## NCU16496 NUDIX family hydrolase, Neurospora crassa [V5IRJ3]

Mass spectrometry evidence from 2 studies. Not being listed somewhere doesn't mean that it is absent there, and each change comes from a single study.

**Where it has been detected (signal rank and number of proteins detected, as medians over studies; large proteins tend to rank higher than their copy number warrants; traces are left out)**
* cultured cells | no. 1800 of 3600 (1 study)
* mycelium | no. 2000 of 3600 (1 study)
* conidia | no. 2200 of 3600 (1 study)